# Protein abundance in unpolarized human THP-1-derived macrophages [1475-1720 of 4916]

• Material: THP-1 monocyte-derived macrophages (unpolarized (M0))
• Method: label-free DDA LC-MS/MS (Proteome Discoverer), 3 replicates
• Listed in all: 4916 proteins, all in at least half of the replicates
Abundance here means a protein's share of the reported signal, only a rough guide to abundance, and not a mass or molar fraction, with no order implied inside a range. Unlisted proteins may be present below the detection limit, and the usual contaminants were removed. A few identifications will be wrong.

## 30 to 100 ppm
Gene,Protein
ABCD1,ATP-binding cassette sub-family D member 1
ABCF1,ATP-binding cassette sub-family F member 1
ABI1,Abl interactor 1
ACOT7,Cytosolic acyl coenzyme A thioester hydrolase
ACOX1,Peroxisomal acyl-coenzyme A oxidase 1
ADAM10,Disintegrin and metalloproteinase domain-containing protein 10
ADRM1,Proteasomal ubiquitin receptor ADRM1
AK3,"GTP:AMP phosphotransferase AK3, mitochondrial"
ALAD,Delta-aminolevulinic acid dehydratase
ALDH1A2,Retinal dehydrogenase 2
ANO6,Anoctamin-6
AP2S1,AP-2 complex subunit sigma
AP3M1,AP-3 complex subunit mu-1
APMAP,Adipocyte plasma membrane-associated protein
ARFGAP2,ADP-ribosylation factor GTPase-activating protein 2
ARFGAP3,ADP-ribosylation factor GTPase-activating protein 3
ARFGEF1,Brefeldin A-inhibited guanine nucleotide-exchange protein 1
ARGLU1,Arginine and glutamate-rich protein 1
ARHGAP18,Rho GTPase-activating protein 18
ARHGEF6,Rho guanine nucleotide exchange factor 6
ARMC8,Armadillo repeat-containing protein 8
ASCC3,Activating signal cointegrator 1 complex subunit 3
ATOX1,Copper transport protein ATOX1
ATP2B1,Plasma membrane calcium-transporting ATPase 1
ATP5F1EP2,"ATP synthase subunit epsilon-like protein, mitochondrial"
ATP6V0A1,V-type proton ATPase 116 kDa subunit a 1
ATP6V1D,V-type proton ATPase subunit D
ATP6V1F,V-type proton ATPase subunit F
AZU1,Azurocidin
BAG2,BAG family molecular chaperone regulator 2
BAIAP2,BAR/IMD domain-containing adapter protein 2
BLTP3A,Bridge-like lipid transfer protein family member 3A
CBFB,Core-binding factor subunit beta
CCDC88B,Coiled-coil domain-containing protein 88B
CD276,CD276 antigen
CD36,Platelet glycoprotein 4
CD81,CD81 antigen
CELF1,CUGBP Elav-like family member 1
CHCHD2,Coiled-coil-helix-coiled-coil-helix domain-containing protein 2
CHERP,Calcium homeostasis endoplasmic reticulum protein
CHMP5,Charged multivesicular body protein 5
CLPB,Mitochondrial disaggregase
COASY,Bifunctional coenzyme A synthase
COPS4,COP9 signalosome complex subunit 4
COX7A2,"Cytochrome c oxidase subunit 7A2, mitochondrial"
CPNE3,Copine-3
CPPED1,Serine/threonine-protein phosphatase CPPED1
CPSF7,Cleavage and polyadenylation specificity factor subunit 7
CSNK2A2,Casein kinase II subunit alpha'
CTSZ,Cathepsin Z
CUTA,Protein CutA
CXCL5,C-X-C motif chemokine 5
DBN1,Drebrin
DDX60L,Probable ATP-dependent RNA helicase DDX60-like
DEGS1,Sphingolipid delta(4)-desaturase DES1
DHCR24,Delta(24)-sterol reductase
DIS3,Exosome complex exonuclease RRP44
DNAJC13,DnaJ homolog subfamily C member 13
DOK2,Docking protein 2
DPM1,Dolichol-phosphate mannosyltransferase subunit 1
DUSP23,Dual specificity protein phosphatase 23
ECHDC1,Ethylmalonyl-CoA decarboxylase
EIF1,Eukaryotic translation initiation factor 1
EIF2B1,Translation initiation factor eIF2B subunit alpha
EIF3K,Eukaryotic translation initiation factor 3 subunit K
EPS15,Epidermal growth factor receptor substrate 15
ERLIN1,Erlin-1
FAM107B,Protein FAM107B
FDFT1,Squalene synthase
FNDC3B,Fibronectin type III domain-containing protein 3B
GAK,Cyclin-G-associated kinase
GALM,Galactose mutarotase
GAR1,H/ACA ribonucleoprotein complex subunit 1
GATAD2B,Transcriptional repressor p66-beta
GCLC,Glutamate--cysteine ligase catalytic subunit
GGT1,Glutathione hydrolase 1 proenzyme
GIT2,ARF GTPase-activating protein GIT2
GLA,Alpha-galactosidase A
GLOD4,Glyoxalase domain-containing protein 4
GLUL,Glutamine synthetase
GMIP,GEM-interacting protein
GMPPB,Mannose-1-phosphate guanylyltransferase catalytic subunit beta
GNAI3,Guanine nucleotide-binding protein G(i) subunit alpha-3
GNL3,Guanine nucleotide-binding protein-like 3
GOLGA2,Golgin subfamily A member 2
GOLGA3,Golgin subfamily A member 3
GON7,EKC/KEOPS complex subunit GON7
GRIPAP1,GRIP1-associated protein 1
GTPBP4,GTP-binding protein 4
GYG1,Glycogenin-1
HBS1L,HBS1-like protein
HERC4,Probable E3 ubiquitin-protein ligase HERC4
HLA-B,"HLA class I histocompatibility antigen, B alpha chain"
HNMT,Histamine N-methyltransferase
HNRNPLL,Heterogeneous nuclear ribonucleoprotein L-like
HSPA14,Heat shock 70 kDa protein 14
IDE,Insulin-degrading enzyme
IL1B,Interleukin-1 beta
IMPDH1,Inosine-5'-monophosphate dehydrogenase 1
INF2,Inverted formin-2
ISG15,Ubiquitin-like protein ISG15
IST1,IST1 homolog
JPT2,Jupiter microtubule associated homolog 2
KDM1A,Lysine-specific histone demethylase 1A
KRI1,Protein KRI1 homolog
KYNU,Kynureninase
LAMTOR5,Ragulator complex protein LAMTOR5
LAT2,Linker for activation of T-cells family member 2
LRPAP1,Alpha-2-macroglobulin receptor-associated protein
LSM3,U6 snRNA-associated Sm-like protein LSm3
LUC7L3,Luc7-like protein 3
MAGEB2,Melanoma-associated antigen B2
MAPK14,Mitogen-activated protein kinase 14
MAPKAPK2,MAP kinase-activated protein kinase 2
MARCKS,Myristoylated alanine-rich C-kinase substrate
MESD,LRP chaperone MESD
MICU1,"Calcium uptake protein 1, mitochondrial"
MOB1B,MOB kinase activator 1B
MRPS7,Small ribosomal subunit protein uS7m
MT-ATP6,ATP synthase F(0) complex subunit a
MTOR,Serine/threonine-protein kinase mTOR
MTREX,Exosome RNA helicase MTR4
MYCBP,c-Myc-binding protein
MYO9B,Unconventional myosin-IXb
NAA10,N-alpha-acetyltransferase 10
NCAPD2,Condensin complex subunit 1
NEDD8,Ubiquitin-like protein NEDD8
NFKB2,Nuclear factor NF-kappa-B p100 subunit
NFKBIE,NF-kappa-B inhibitor epsilon
NMI,N-myc-interactor
NOP2,28S rRNA (cytosine(4447)-C(5))-methyltransferase
NPLOC4,Nuclear protein localization protein 4 homolog
NRGN,Neurogranin
NSDHL,"Sterol-4-alpha-carboxylate 3-dehydrogenase, decarboxylating"
NUP133,Nuclear pore complex protein Nup133
NUP153,Nuclear pore complex protein Nup153
NUP205,Nuclear pore complex protein Nup205
OSBPL8,Oxysterol-binding protein-related protein 8
OTULINL,Inactive ubiquitin thioesterase OTULINL
PAPSS1,Bifunctional 3'-phosphoadenosine 5'-phosphosulfate synthase 1
PARP12,Protein mono-ADP-ribosyltransferase PARP12
PCK2,"Phosphoenolpyruvate carboxykinase [GTP], mitochondrial"
PCNP,PEST proteolytic signal-containing nuclear protein
PCYOX1,Prenylcysteine oxidase 1
PDCD11,Protein RRP5 homolog
PDCD5,Programmed cell death protein 5
PDLIM1,PDZ and LIM domain protein 1
PDLIM4,PDZ and LIM domain protein 4
PDXK,Pyridoxal kinase
PFAS,Phosphoribosylformylglycinamidine synthase
PFDN6,Prefoldin subunit 6
PFKFB3,"6-phosphofructo-2-kinase/fructose-2,6-bisphosphatase 3"
PHF5A,PHD finger-like domain-containing protein 5A
PHIP,PH-interacting protein
PI4K2A,Phosphatidylinositol 4-kinase type 2-alpha
PITRM1,"Presequence protease, mitochondrial"
PLOD1,"Procollagen-lysine,2-oxoglutarate 5-dioxygenase 1"
PMM2,Phosphomannomutase 2
POTEJ,POTE ankyrin domain family member J
PPFIBP1,Liprin-beta-1
PPIE,Peptidyl-prolyl cis-trans isomerase E
PPIL1,Peptidyl-prolyl cis-trans isomerase-like 1
PPP1R12A,Protein phosphatase 1 regulatory subunit 12A
PPP1R7,Protein phosphatase 1 regulatory subunit 7
PPP6C,Serine/threonine-protein phosphatase 6 catalytic subunit
PPP6R1,Serine/threonine-protein phosphatase 6 regulatory subunit 1
PRKAR1A,cAMP-dependent protein kinase type I-alpha regulatory subunit
PRPF4,U4/U6 small nuclear ribonucleoprotein Prp4
PRRC2A,Protein PRRC2A
PRTN3,Myeloblastin
PSMD10,26S proteasome non-ATPase regulatory subunit 10
PTDSS1,Phosphatidylserine synthase 1
PUM3,Pumilio homolog 3
PURB,Transcriptional regulator protein Pur-beta
PUS1,Pseudouridylate synthase 1 homolog
RAB18,Ras-related protein Rab-18
RAB32,Ras-related protein Rab-32
RAB35,Ras-related protein Rab-35
RABL6,Rab-like protein 6
RAD50,DNA repair protein RAD50
RAE1,mRNA export factor RAE1
RAP1A,Ras-related protein Rap-1A
RBBP6,E3 ubiquitin-protein ligase RBBP6
RBM15,RNA-binding protein 15
RBM28,RNA-binding protein 28
RBPJ,Recombining binding protein suppressor of hairless
RCSD1,CapZ-interacting protein
RER1,Protein RER1
RHEB,GTP-binding protein Rheb
RHOC,Rho-related GTP-binding protein RhoC
RNASE2,Non-secretory ribonuclease
RNASEH2A,Ribonuclease H2 subunit A
RNASEH2C,Ribonuclease H2 subunit C
RPF2,Ribosome production factor 2 homolog
RPRD1B,Regulation of nuclear pre-mRNA domain-containing protein 1B
RTCA,RNA 3'-terminal phosphate cyclase
S100A9,Protein S100-A9
SAMM50,Sorting and assembly machinery component 50 homolog
SAP18,Histone deacetylase complex subunit SAP18
SAR1B,Small COPII coat GTPase SAR1B
SATB1,DNA-binding protein SATB1
SCAMP2,Secretory carrier-associated membrane protein 2
SCCPDH,Saccharopine dehydrogenase-like oxidoreductase
SDF2L1,Stromal cell-derived factor 2-like protein 1
SEC61B,Protein transport protein Sec61 subunit beta
SF3B5,Splicing factor 3B subunit 5
SLAIN2,SLAIN motif-containing protein 2
SLC25A20,Mitochondrial carnitine/acylcarnitine carrier protein
SLC2A1,"Solute carrier family 2, facilitated glucose transporter member 1"
SMARCD2,SWI/SNF-related matrix-associated actin-dependent regulator of chromatin subfamily D member 2
SMC4,Structural maintenance of chromosomes protein 4
SMCHD1,Structural maintenance of chromosomes flexible hinge domain-containing protein 1
SMU1,WD40 repeat-containing protein SMU1
SNAP23,Synaptosomal-associated protein 23
SNRPE,Small nuclear ribonucleoprotein E
SNRPG,Small nuclear ribonucleoprotein G
SNX1,Sorting nexin-1
SPART,Spartin
SPTLC1,Serine palmitoyltransferase 1
SYNGR2,Synaptogyrin-2
TBCE,Tubulin-specific chaperone E
TBL1XR1,F-box-like/WD repeat-containing protein TBL1XR1
TCOF1,Treacle protein
TFAM,"Transcription factor A, mitochondrial"
TGFB1,Transforming growth factor beta-1 proprotein
THOC2,THO complex subunit 2
THOC5,THO complex subunit 5
TM9SF3,Transmembrane 9 superfamily member 3
TMA7,Translation machinery-associated protein 7
TMED9,Transmembrane emp24 domain-containing protein 9
TRA2A,Transformer-2 protein homolog alpha
TSFM,"Elongation factor Ts, mitochondrial"
TTC1,Tetratricopeptide repeat protein 1
TUBAL3,Tubulin alpha chain-like 3
TUBG1,Tubulin gamma-1 chain
UBE2D3,Ubiquitin-conjugating enzyme E2 D3
UBXN1,UBX domain-containing protein 1
USP9X,Ubiquitin carboxyl-terminal hydrolase 9X
VPS28,Vacuolar protein sorting-associated protein 28 homolog
VPS35L,VPS35 endosomal protein-sorting factor-like
VRK1,Serine/threonine-protein kinase VRK1
WDR36,WD repeat-containing protein 36
WIPF1,WAS/WASL-interacting protein family member 1
XRCC1,DNA repair protein XRCC1
ZC3H11A,Zinc finger CCCH domain-containing protein 11A
ZNF207,BUB3-interacting and GLEBS motif-containing protein ZNF207